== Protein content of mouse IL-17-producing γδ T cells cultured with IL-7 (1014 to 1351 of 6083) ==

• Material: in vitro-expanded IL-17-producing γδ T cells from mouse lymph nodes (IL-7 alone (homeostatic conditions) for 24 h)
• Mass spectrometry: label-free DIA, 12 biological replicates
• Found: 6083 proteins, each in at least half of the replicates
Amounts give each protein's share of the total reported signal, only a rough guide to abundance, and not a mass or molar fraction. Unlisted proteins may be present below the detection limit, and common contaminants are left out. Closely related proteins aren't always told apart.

1014. Ppil1 – Peptidyl-prolyl cis-trans isomerase-like 1 [0.016%]
1015. Eml2 – Echinoderm microtubule-associated protein-like 2 [0.016%]
1016. Atxn2l – Ataxin-2-like protein [0.016%]
1017. Wipf1 – WAS/WASL-interacting protein family member 1 [0.016%]
1018. Tbca – Tubulin-specific chaperone A [0.016%]
1019. Crkl – Crk-like protein [0.016%]
1020. Mtatp8 – ATP synthase F(0) complex subunit 8 [0.016%]
1021. Nucb2 – Nucleobindin-2 [0.016%]
1022. Sptbn1 – Spectrin beta chain, non-erythrocytic 1 [0.016%]
1023. Aacs – Acetoacetyl-CoA synthetase [0.016%]
1024. Ahcyl2 – Putative adenosylhomocysteinase 3 [0.016%]
1025. Ubap2l – Ubiquitin-associated protein 2-like [0.016%]
1026. Slc1a5 – Neutral amino acid transporter B(0) [0.016%]
1027. Dnm1l – Dynamin-1-like protein [0.016%]
1028. Pycr2 – Pyrroline-5-carboxylate reductase 2 [0.016%]
1029. Hdlbp – Vigilin [0.016%]
1030. Cpd – Carboxypeptidase D [0.016%]
1031. Rpl29 – Large ribosomal subunit protein eL29 [0.016%]
1032. RTRAF – RNA transcription, translation and transport factor protein [0.016%]
1033. Spr – Sepiapterin reductase [0.016%]
1034. Eif1 – Eukaryotic translation initiation factor 1 [0.016%]
1035. Cpsf6 – Cleavage and polyadenylation specificity factor subunit 6 [0.015%]
1036. Psmd12 – 26S proteasome non-ATPase regulatory subunit 12 [0.015%]
1037. Sucla2 – Succinate--CoA ligase [ADP-forming] subunit beta, mitochondrial [0.015%]
1038. Pcca – Propionyl-CoA carboxylase alpha chain, mitochondrial [0.015%]
1039. Nckap1l – Nck-associated protein 1-like [0.015%]
1040. Psmd8 – 26S proteasome non-ATPase regulatory subunit 8 [0.015%]
1041. Myo9b – Unconventional myosin-IXb [0.015%]
1042. Eif3i – Eukaryotic translation initiation factor 3 subunit I [0.015%]
1043. Tecpr1 – Tectonin beta-propeller repeat-containing protein 1 [0.015%]
1044. Lxn – Latexin [0.015%]
1045. Lig1 – DNA ligase 1 [0.015%]
1046. Sting1 – Stimulator of interferon genes protein [0.015%]
1047. Acp1 – Low molecular weight phosphotyrosine protein phosphatase [0.015%]
1048. Eif5b – Eukaryotic translation initiation factor 5B [0.015%]
1049. Ptpa – Serine/threonine-protein phosphatase 2A activator [0.015%]
1050. Pfdn6 – Prefoldin subunit 6 [0.015%]
1051. Uqcrb – Cytochrome b-c1 complex subunit 7 [0.015%]
1052. Arpc5l – Actin-related protein 2/3 complex subunit 5-like protein [0.015%]
1053. Snx3 – Sorting nexin-3 [0.015%]
1054. Qdpr – Dihydropteridine reductase [0.015%]
1055. Tbcb – Tubulin-folding cofactor B [0.015%]
1056. Eml4 – Echinoderm microtubule-associated protein-like 4 [0.015%]
1057. Dbi – Acyl-CoA-binding protein [0.015%]
1058. Atp5mj – ATP synthase F(0) complex subunit j, mitochondrial [0.015%]
1059. Lnpep – Leucyl-cystinyl aminopeptidase [0.015%]
1060. Prpsap2 – Phosphoribosyl pyrophosphate synthase-associated protein 2 [0.015%]
1061. Psmb7 – Proteasome subunit beta type-7 [0.015%]
1062. Gmfb – Glia maturation factor beta [0.015%]
1063. Akr1a1 – Aldo-keto reductase family 1 member A1 [0.015%]
1064. Mta2 – Metastasis-associated protein MTA2 [0.015%]
1065. Abcf1 – ATP-binding cassette sub-family F member 1 [0.015%]
1066. Cacybp – Calcyclin-binding protein [0.015%]
1067. Plp2 – Proteolipid protein 2 [0.015%]
1068. Acad8 – Isobutyryl-CoA dehydrogenase, mitochondrial [0.015%]
1069. Cyb5r3 – NADH-cytochrome b5 reductase 3 [0.015%]
1070. Cbfb – Core-binding factor subunit beta [0.015%]
1071. Pdhb – Pyruvate dehydrogenase E1 component subunit beta, mitochondrial [0.015%]
1072. Psmb9 – Proteasome subunit beta type-9 [0.015%]
1073. Thoc1 – THO complex subunit 1 [0.015%]
1074. Pdlim1 – PDZ and LIM domain protein 1 [0.015%]
1075. Snrpa1 – U2 small nuclear ribonucleoprotein A' [0.015%]
1076. Sf3b1 – Splicing factor 3B subunit 1 [0.015%]
1077. Was – Actin nucleation-promoting factor WAS [0.015%]
1078. Tomm40 – Mitochondrial import receptor subunit TOM40 homolog [0.015%]
1079. Fkbp8 – Peptidyl-prolyl cis-trans isomerase FKBP8 [0.015%]
1080. Papss1 – Bifunctional 3'-phosphoadenosine 5'-phosphosulfate synthase 1 [0.015%]
1081. Rbm14 – RNA-binding protein 14 [0.015%]
1082. Aip – AH receptor-interacting protein [0.015%]
1083. Ddb1 – DNA damage-binding protein 1 [0.015%]
1084. Elob – Elongin-B [0.015%]
1085. Psmd6 – 26S proteasome non-ATPase regulatory subunit 6 [0.015%]
1086. Cand1 – Cullin-associated NEDD8-dissociated protein 1 [0.015%]
1087. Psma2 – Proteasome subunit alpha type-2 [0.015%]
1088. Spcs1 – Signal peptidase complex subunit 1 [0.015%]
1089. Snrpa – U1 small nuclear ribonucleoprotein A [0.015%]
1090. Cpne3 – Copine-3 [0.015%]
1091. Septin2 – Septin-2 [0.015%]
1092. Arhgap25 – Rho GTPase-activating protein 25 [0.015%]
1093. Lpp – Lipoma-preferred partner homolog [0.015%]
1094. Trap1 – Heat shock protein 75 kDa, mitochondrial [0.015%]
1095. Rer1 – Protein RER1 [0.015%]
1096. Mcts1 – Malignant T-cell-amplified sequence 1 [0.015%]
1097. Got1 – Aspartate aminotransferase, cytoplasmic [0.015%]
1098. Snrpg – Small nuclear ribonucleoprotein G [0.015%]
1099. Glod4 – Glyoxalase domain-containing protein 4 [0.015%]
1100. Igf2r – Cation-independent mannose-6-phosphate receptor [0.015%]
1101. Efhd2 – EF-hand domain-containing protein D2 [0.015%]
1102. Ndufb11 – NADH dehydrogenase [ubiquinone] 1 beta subcomplex subunit 11, mitochondrial [0.015%]
1103. Ehd1 – EH domain-containing protein 1 [0.015%]
1104. Bach1 – Transcription regulator protein BACH1 [0.015%]
1105. Ndufa13 – NADH dehydrogenase [ubiquinone] 1 alpha subcomplex subunit 13 [0.015%]
1106. Etf1 – Eukaryotic peptide chain release factor subunit 1 [0.015%]
1107. Acsl4 – Long-chain-fatty-acid--CoA ligase 4 [0.015%]
1108. Txndc5 – Thioredoxin domain-containing protein 5 [0.015%]
1109. Drg2 – Developmentally-regulated GTP-binding protein 2 [0.015%]
1110. Dld – Dihydrolipoyl dehydrogenase, mitochondrial [0.015%]
1111. Adnp – Activity-dependent neuroprotector homeobox protein [0.014%]
1112. Cpsf7 – Cleavage and polyadenylation specificity factor subunit 7 [0.014%]
1113. Cuta – Protein CutA [0.014%]
1114. Napa – Alpha-soluble NSF attachment protein [0.014%]
1115. Las1l – Ribosomal biogenesis protein LAS1L [0.014%]
1116. Cyp51a1 – Lanosterol 14-alpha demethylase [0.014%]
1117. Pgp – Glycerol-3-phosphate phosphatase [0.014%]
1118. Erap1 – Endoplasmic reticulum aminopeptidase 1 [0.014%]
1119. Stat3 – Signal transducer and activator of transcription 3 [0.014%]
1120. Chmp5 – Charged multivesicular body protein 5 [0.014%]
1121. Hells – Lymphocyte-specific helicase [0.014%]
1122. Tes – Testin [0.014%]
1123. Znf207 – BUB3-interacting and GLEBS motif-containing protein ZNF207 [0.014%]
1124. Fubp1 – Far upstream element-binding protein 1 [0.014%]
1125. Acaa1a – 3-ketoacyl-CoA thiolase A, peroxisomal [0.014%]
1126. Bsg – Basigin [0.014%]
1127. Csnk2b – Casein kinase II subunit beta [0.014%]
1128. Niban1 – Protein Niban 1 [0.014%]
1129. Fdps – Farnesyl pyrophosphate synthase [0.014%]
1130. Ap3b1 – AP-3 complex subunit beta-1 [0.014%]
1131. Snx2 – Sorting nexin-2 [0.014%]
1132. Osbpl3 – Oxysterol-binding protein-related protein 3 [0.014%]
1133. Rad23b – UV excision repair protein RAD23 homolog B [0.014%]
1134. Aimp2 – Aminoacyl tRNA synthase complex-interacting multifunctional protein 2 [0.014%]
1135. Cd247 – T-cell surface glycoprotein CD3 zeta chain [0.014%]
1136. Arf6 – ADP-ribosylation factor 6 [0.014%]
1137. Pura – Transcriptional activator protein Pur-alpha [0.014%]
1138. Rasal3 – RAS protein activator like-3 [0.014%]
1139. Nsfl1c – NSFL1 cofactor p47 [0.014%]
1140. Etfdh – Electron transfer flavoprotein-ubiquinone oxidoreductase, mitochondrial [0.014%]
1141. Gstt3 – Glutathione S-transferase theta-3 [0.014%]
1142. Baz1a – Bromodomain adjacent to zinc finger domain protein 1A [0.014%]
1143. Ube3a – Ubiquitin-protein ligase E3A [0.014%]
1144. Rcc2 – Protein RCC2 [0.014%]
1145. Pcmt1 – Protein-L-isoaspartate(D-aspartate) O-methyltransferase [0.014%]
1146. Dnajc8 – DnaJ homolog subfamily C member 8 [0.014%]
1147. Dlat – Dihydrolipoyllysine-residue acetyltransferase component of pyruvate dehydrogenase complex, mitochondrial [0.014%]
1148. Lsm6 – U6 snRNA-associated Sm-like protein LSm6 [0.014%]
1149. Gpd2 – Glycerol-3-phosphate dehydrogenase, mitochondrial [0.014%]
1150. Pfdn5 – Prefoldin subunit 5 [0.014%]
1151. Rpa1 – Replication protein A 70 kDa DNA-binding subunit [0.014%]
1152. Fkbp4 – Peptidyl-prolyl cis-trans isomerase FKBP4 [0.014%]
1153. Sbds – Ribosome maturation protein SBDS [0.014%]
1154. Itgb7 – Integrin beta-7 [0.014%]
1155. Uhrf1 – E3 ubiquitin-protein ligase UHRF1 [0.014%]
1156. Acap1 – Arf-GAP with coiled-coil, ANK repeat and PH domain-containing protein 1 [0.014%]
1157. Tars1 – Threonine--tRNA ligase 1, cytoplasmic [0.014%]
1158. Psip1 – PC4 and SFRS1-interacting protein [0.014%]
1159. Apobec3 – DNA dC->dU-editing enzyme APOBEC-3 [0.014%]
1160. Bub3 – Mitotic checkpoint protein BUB3 [0.014%]
1161. Copg1 – Coatomer subunit gamma-1 [0.014%]
1162. Gstt1 – Glutathione S-transferase theta-1 [0.014%]
1163. Tmed2 – Transmembrane emp24 domain-containing protein 2 [0.014%]
1164. Diablo – Diablo IAP-binding mitochondrial protein [0.014%]
1165. Pafah1b1 – Platelet-activating factor acetylhydrolase IB subunit beta [0.014%]
1166. Eif4e – Eukaryotic translation initiation factor 4E [0.014%]
1167. Acin1 – Apoptotic chromatin condensation inducer in the nucleus [0.014%]
1168. Mtarc2 – Mitochondrial amidoxime reducing component 2 [0.014%]
1169. Vps4b – Vacuolar protein sorting-associated protein 4B [0.014%]
1170. Gspt1 – Eukaryotic peptide chain release factor GTP-binding subunit ERF3A [0.014%]
1171. Pycard – Apoptosis-associated speck-like protein containing a CARD [0.014%]
1172. Ppp1cc – Serine/threonine-protein phosphatase PP1-gamma catalytic subunit [0.014%]
1173. Unc119 – Protein unc-119 homolog A [0.014%]
1174. Tmx3 – Protein disulfide-isomerase TMX3 [0.013%]
1175. Plin2 – Perilipin-2 [0.013%]
1176. Arpp19 – cAMP-regulated phosphoprotein 19 [0.013%]
1177. Brcc3 – Lys-63-specific deubiquitinase BRCC36 [0.013%]
1178. Clic4 – Chloride intracellular channel protein 4 [0.013%]
1179. Top1 – DNA topoisomerase 1 [0.013%]
1180. Dnajc7 – DnaJ homolog subfamily C member 7 [0.013%]
1181. Shcbp1 – SHC SH2 domain-binding protein 1 [0.013%]
1182. Mtdh – Protein LYRIC [0.013%]
1183. Vps29 – Vacuolar protein sorting-associated protein 29 [0.013%]
1184. Nsun2 – RNA cytosine C(5)-methyltransferase NSUN2 [0.013%]
1185. Ccar2 – Cell cycle and apoptosis regulator protein 2 [0.013%]
1186. Cyb561d2 – Transmembrane reductase CYB561D2 [0.013%]
1187. Cpne1 – Copine-1 [0.013%]
1188. Slc39a4 – Zinc transporter ZIP4 [0.013%, detected in 10 of 12]
1189. Vma21 – Vacuolar ATPase assembly integral membrane protein Vma21 [0.013%]
1190. Nup98 – Nuclear pore complex protein Nup98-Nup96 [0.013%]
1191. Ipcef1 – Interactor protein for cytohesin exchange factors 1 [0.013%]
1192. Ablim1 – Actin-binding LIM protein 1 [0.013%]
1193. Cit – Citron Rho-interacting kinase [0.013%]
1194. Itpa – Inosine triphosphate pyrophosphatase [0.013%]
1195. Blvra – Biliverdin reductase A [0.013%]
1196. Lamp2 – Lysosome-associated membrane glycoprotein 2 [0.013%]
1197. Ranbp2 – E3 SUMO-protein ligase RanBP2 [0.013%]
1198. Lims1 – LIM and senescent cell antigen-like-containing domain protein 1 [0.013%]
1199. Dnmt1 – DNA (cytosine-5)-methyltransferase 1 [0.013%]
1200. Arl8b – ADP-ribosylation factor-like protein 8B [0.013%]
1201. Ik – Protein Red [0.013%]
1202. Serpine2 – Glia-derived nexin [0.013%]
1203. Tram1 – Translocating chain-associated membrane protein 1 [0.013%]
1204. Clint1 – Clathrin interactor 1 [0.013%]
1205. Cers2 – Ceramide synthase 2 [0.013%]
1206. Dus3l – tRNA-dihydrouridine(47) synthase [NAD(P)(+)]-like [0.013%]
1207. Usp14 – Ubiquitin carboxyl-terminal hydrolase 14 [0.013%]
1208. Cmtm6 – CKLF-like MARVEL transmembrane domain-containing protein 6 [0.013%]
1209. Sfxn3 – Sideroflexin-3 [0.013%]
1210. Smarcc2 – SWI/SNF complex subunit SMARCC2 [0.013%]
1211. Smc4 – Structural maintenance of chromosomes protein 4 [0.013%]
1212. Coro2a – Coronin-2A [0.013%]
1213. Ppp1cb – Serine/threonine-protein phosphatase PP1-beta catalytic subunit [0.013%]
1214. Ppp1r12a – Protein phosphatase 1 regulatory subunit 12A [0.013%]
1215. Psmd1 – 26S proteasome non-ATPase regulatory subunit 1 [0.013%]
1216. Cmtm7 – CKLF-like MARVEL transmembrane domain-containing protein 7 [0.013%]
1217. Golph3 – Golgi phosphoprotein 3 [0.013%]
1218. Rab35 – Ras-related protein Rab-35 [0.013%]
1219. Naa15 – N-alpha-acetyltransferase 15, NatA auxiliary subunit [0.013%]
1220. Ndufa10 – NADH dehydrogenase [ubiquinone] 1 alpha subcomplex subunit 10, mitochondrial [0.013%]
1221. Tra2a – Transformer-2 protein homolog alpha [0.013%]
1222. Brd2 – Bromodomain-containing protein 2 [0.013%]
1223. Atp6v1e1 – V-type proton ATPase subunit E 1 [0.013%]
1224. Imp4 – U3 small nucleolar ribonucleoprotein protein IMP4 [0.013%]
1225. Scp2 – Sterol carrier protein 2 [0.013%]
1226. Raver1 – Ribonucleoprotein PTB-binding 1 [0.013%]
1227. Ndufb4 – NADH dehydrogenase [ubiquinone] 1 beta subcomplex subunit 4 [0.013%]
1228. Srp68 – Signal recognition particle subunit SRP68 [0.013%]
1229. Vps45 – Vacuolar protein sorting-associated protein 45 [0.013%]
1230. Vbp1 – Prefoldin subunit 3 [0.013%]
1231. Ctsb – Cathepsin B [0.013%]
1232. Fxr1 – RNA-binding protein FXR1 [0.013%]
1233. Xab2 – Pre-mRNA-splicing factor SYF1 [0.013%]
1234. E2f4 – Transcription factor E2F4 [0.013%]
1235. Bdh1 – D-beta-hydroxybutyrate dehydrogenase, mitochondrial [0.013%]
1236. Rnpep – Aminopeptidase B [0.013%]
1237. Rabep2 – Rab GTPase-binding effector protein 2 [0.013%]
1238. Uchl5 – Ubiquitin carboxyl-terminal hydrolase isozyme L5 [0.013%]
1239. Kif5b – Kinesin-1 heavy chain [0.013%]
1240. Isoc1 – Isochorismatase domain-containing protein 1 [0.013%]
1241. Atp6v1d – V-type proton ATPase subunit D [0.013%]
1242. Wdhd1 – WD repeat and HMG-box DNA-binding protein 1 [0.013%]
1243. Seh1l – Nucleoporin SEH1 [0.013%]
1244. Afg3l2 – Mitochondrial inner membrane m-AAA protease component AFG3L2 [0.013%]
1245. Luc7l2 – Putative RNA-binding protein Luc7-like 2 [0.013%]
1246. Pitpnb – Phosphatidylinositol transfer protein beta isoform [0.013%]
1247. Trir – Telomerase RNA component interacting RNase [0.013%]
1248. Sf3a1 – Splicing factor 3A subunit 1 [0.013%]
1249. Ap2m1 – AP-2 complex subunit mu [0.013%]
1250. Utp11 – Probable U3 small nucleolar RNA-associated protein 11 [0.013%]
1251. Ndufa2 – NADH dehydrogenase [ubiquinone] 1 alpha subcomplex subunit 2 [0.013%]
1252. Rab14 – Ras-related protein Rab-14 [0.013%]
1253. Ipo5 – Importin-5 [0.013%]
1254. Trpv2 – Transient receptor potential cation channel subfamily V member 2 [0.013%]
1255. Rangap1 – Ran GTPase-activating protein 1 [0.013%]
1256. Pdcd4 – Programmed cell death protein 4 [0.013%]
1257. Ppp1r18 – Phostensin [0.013%]
1258. Naa50 – N-alpha-acetyltransferase 50 [0.013%]
1259. Gtpbp1 – GTP-binding protein 1 [0.013%]
1260. Farsa – Phenylalanine--tRNA ligase alpha subunit [0.013%]
1261. Por – NADPH--cytochrome P450 reductase [0.013%]
1262. Sumo1 – Small ubiquitin-related modifier 1 [0.013%]
1263. Hectd1 – E3 ubiquitin-protein ligase HECTD1 [0.013%]
1264. Rab33b – Ras-related protein Rab-33B [0.013%]
1265. Rap1gds1 – Rap1 GTPase-GDP dissociation stimulator 1 [0.012%]
1266. Ptpn7 – Tyrosine-protein phosphatase non-receptor type 7 [0.012%]
1267. Xrcc6 – X-ray repair cross-complementing protein 6 [0.012%]
1268. Cdv3 – Protein CDV3 [0.012%]
1269. Slc3a2 – Amino acid transporter heavy chain SLC3A2 [0.012%]
1270. Csde1 – Cold shock domain-containing protein E1 [0.012%]
1271. Nhp2 – H/ACA ribonucleoprotein complex subunit 2 [0.012%]
1272. Iars1 – Isoleucine--tRNA ligase, cytoplasmic [0.012%]
1273. Ebp – 3-beta-hydroxysteroid-Delta(8),Delta(7)-isomerase [0.012%]
1274. Aimp1 – Aminoacyl tRNA synthase complex-interacting multifunctional protein 1 [0.012%]
1275. Arrb1 – Beta-arrestin-1 [0.012%]
1276. Ptbp3 – Polypyrimidine tract-binding protein 3 [0.012%]
1277. Smc6 – Structural maintenance of chromosomes protein 6 [0.012%]
1278. Cd5 – T-cell surface glycoprotein CD5 [0.012%]
1279. Smarcc1 – SWI/SNF complex subunit SMARCC1 [0.012%]
1280. Frg1 – Protein FRG1 [0.012%]
1281. Nisch – Nischarin [0.012%]
1282. Il2ra – Interleukin-2 receptor subunit alpha [0.012%]
1283. Nucb1 – Nucleobindin-1 [0.012%]
1284. Sf1 – Splicing factor 1 [0.012%]
1285. Prkab1 – 5'-AMP-activated protein kinase subunit beta-1 [0.012%]
1286. Dpp3 – Dipeptidyl peptidase 3 [0.012%]
1287. Dynll2 – Dynein light chain 2, cytoplasmic [0.012%]
1288. Pag1 – Phosphoprotein associated with glycosphingolipid-enriched microdomains 1 [0.012%]
1289. Gsto1 – Glutathione S-transferase omega-1 [0.012%]
1290. Stoml2 – Stomatin-like protein 2, mitochondrial [0.012%]
1291. Chd4 – Chromodomain-helicase-DNA-binding protein 4 [0.012%]
1292. Carmil2 – Capping protein, Arp2/3 and myosin-I linker protein 2 [0.012%]
1293. Trappc1 – Trafficking protein particle complex subunit 1 [0.012%]
1294. Pgrmc1 – Membrane-associated progesterone receptor component 1 [0.012%]
1295. Ap1m1 – AP-1 complex subunit mu-1 [0.012%]
1296. Nmral1 – NmrA-like family domain-containing protein 1 [0.012%]
1297. Eif2a – Eukaryotic translation initiation factor 2A [0.012%]
1298. Cnbp – CCHC-type zinc finger nucleic acid binding protein [0.012%]
1299. Trmt112 – Multifunctional methyltransferase subunit TRM112-like protein [0.012%]
1300. Eif3l – Eukaryotic translation initiation factor 3 subunit L [0.012%]
1301. Ly9 – T-lymphocyte surface antigen Ly-9 [0.012%]
1302. Naxe – NAD(P)H-hydrate epimerase [0.012%]
1303. Pttg1ip – Pituitary tumor-transforming gene 1 protein-interacting protein [0.012%]
1304. Actl6a – Actin-like protein 6A [0.012%]
1305. Gorasp2 – Golgi reassembly-stacking protein 2 [0.012%]
1306. Clec2d – C-type lectin domain family 2 member D [0.012%]
1307. Nfatc2 – Nuclear factor of activated T-cells, cytoplasmic 2 [0.012%]
1308. Rab6a – Ras-related protein Rab-6A [0.012%]
1309. Gmpr2 – GMP reductase 2 [0.012%]
1310. Camk4 – Calcium/calmodulin-dependent protein kinase type IV [0.012%]
1311. Cybc1 – Cytochrome b-245 chaperone 1 [0.012%]
1312. Creld2 – Protein disulfide isomerase Creld2 [0.012%]
1313. Ppme1 – Protein phosphatase methylesterase 1 [0.012%]
1314. Mrpl22 – Large ribosomal subunit protein uL22m [0.012%]
1315. Psmb6 – Proteasome subunit beta type-6 [0.012%]
1316. Usp4 – Ubiquitin carboxyl-terminal hydrolase 4 [0.012%]
1317. Eci1 – Enoyl-CoA delta isomerase 1, mitochondrial [0.012%]
1318. Eif1ax – Eukaryotic translation initiation factor 1A, X-chromosomal [0.012%]
1319. Idi1 – Isopentenyl-diphosphate Delta-isomerase 1 [0.012%]
1320. Umps – Uridine 5'-monophosphate synthase [0.012%]
1321. Adrm1 – Proteasomal ubiquitin receptor ADRM1 [0.012%]
1322. Cdipt – CDP-diacylglycerol--inositol 3-phosphatidyltransferase [0.012%]
1323. Rab18 – Ras-related protein Rab-18 [0.012%]
1324. Atp5f1d – ATP synthase F(1) complex subunit delta, mitochondrial [0.012%]
1325. Vwa5a – von Willebrand factor A domain-containing protein 5A [0.012%]
1326. Rras – Ras-related protein R-Ras [0.012%]
1327. Comt – Catechol O-methyltransferase [0.012%]
1328. Smc3 – Structural maintenance of chromosomes protein 3 [0.012%]
1329. Rfc4 – Replication factor C subunit 4 [0.012%]
1330. Vapa – Vesicle-associated membrane protein-associated protein A [0.012%]
1331. Aco1 – Cytoplasmic aconitate hydratase [0.012%]
1332. Dnaja1 – DnaJ homolog subfamily A member 1 [0.012%]
1333. Cisd2 – CDGSH iron-sulfur domain-containing protein 2 [0.012%]
1334. Wars1 – Tryptophan--tRNA ligase, cytoplasmic [0.012%]
1335. Mad2l1 – Mitotic spindle assembly checkpoint protein MAD2A [0.012%]
1336. Ilk – Scaffold protein ILK [0.012%]
1337. Caprin1 – Caprin-1 [0.012%]
1338. Tcea1 – Transcription elongation factor A protein 1 [0.012%]
1339. Myo1e – Unconventional myosin-Ie [0.012%]
1340. Dock8 – Dedicator of cytokinesis protein 8 [0.012%]
1341. Psme3 – Proteasome activator complex subunit 3 [0.012%]
1342. Nelfa – Negative elongation factor A [0.012%]
1343. Faim – Fas apoptotic inhibitory molecule 1 [0.012%]
1344. Ccdc134 – Coiled-coil domain-containing protein 134 [0.012%]
1345. Cog6 – Conserved oligomeric Golgi complex subunit 6 [0.012%]
1346. Trp53i11 – Tumor protein p53-inducible protein 11 [0.012%]
1347. Suclg1 – Succinate--CoA ligase [ADP/GDP-forming] subunit alpha, mitochondrial [0.012%]
1348. Psph – Phosphoserine phosphatase [0.012%]
1349. Tomm22 – Mitochondrial import receptor subunit TOM22 homolog [0.012%]
1350. Cd69 – Early activation antigen CD69 [0.012%]
1351. Grhpr – Glyoxylate reductase/hydroxypyruvate reductase [0.012%]